Oxidoreductase, putative (PP_3174), Pseudomonas putida

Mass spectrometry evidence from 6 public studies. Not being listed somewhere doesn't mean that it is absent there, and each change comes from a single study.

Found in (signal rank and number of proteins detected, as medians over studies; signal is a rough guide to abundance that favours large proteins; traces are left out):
  cultured cells; no. 1300 of 2000 (2 studies, 1200 to 1400)

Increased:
  engineered Pseudomonas putida KT2440 strain grown in M9 minimal medium; L-malate added to D-alanine vs D-alanine alone: 19-fold (n=3)
  Pseudomonas putida KT2440 cells in early exponential growth; 0.2 mM NaF vs no NaF in crcB deletion: 2-fold (n=3)

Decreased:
  Pseudomonas putida KT2440 strain HGL0496 cultured in M9 glucose medium; isoprenol vs no isoprenol: 2.6-fold (n=3)
  Pseudomonas putida KT2440 engineered strain 2595; 24 h vs 8 h in deepwell plates: 4.2-fold (n=3)
  Pseudomonas putida KT2440 engineered strain 2595; 48 h vs 8 h in deepwell plates: 2.1-fold (n=3)
  Pseudomonas putida KT2440 engineered strain 2595; 24 h vs 8 h in tubes: quantified only in tube 8 h (n=3)
  Pseudomonas putida KT2440 engineered strain 2595; 48 h vs 8 h in tubes: quantified only in tube 8 h (n=3)
  Pseudomonas putida KT2440 CRISPRi strains engineered for isoprenol production; CRISPRi PP_0368+PP_0528+PP_0812 vs control strain: 4.2-fold (n=3)
  Pseudomonas putida KT2440 cells; 0.5 uM PQQ vs DMSO, start-phase culture: 1.6-fold (n=4)